Paracoccidioides brasiliensis PADG_04315 (40S ribosomal protein S24)

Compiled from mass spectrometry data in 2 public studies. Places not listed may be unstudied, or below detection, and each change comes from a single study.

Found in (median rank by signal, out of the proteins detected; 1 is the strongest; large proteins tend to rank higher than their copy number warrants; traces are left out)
  cultured cells; #590 of 1800 (1 study)
  yeast cells; #680 of 1200 (1 study)

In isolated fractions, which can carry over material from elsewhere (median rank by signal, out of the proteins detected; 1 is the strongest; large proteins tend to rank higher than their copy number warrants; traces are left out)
  cultured cells, extracellular vesicles; #160 of 660 (1 study)